== Major vault protein (MVP) in Felis catus [M3XAK5] ==

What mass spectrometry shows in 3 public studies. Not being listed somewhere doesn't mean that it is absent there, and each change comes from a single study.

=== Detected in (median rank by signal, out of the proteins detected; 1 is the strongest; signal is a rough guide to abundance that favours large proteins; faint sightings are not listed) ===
  oocytes — rank 6 of 3200 (1 study)
  renal cortex — rank 120 of 2600 (1 study)
  renal medulla — rank 210 of 2400 (1 study)
  connective tissue — rank 690 of 1800 (1 study)
  skeletal muscle — rank 910 of 2100 (1 study)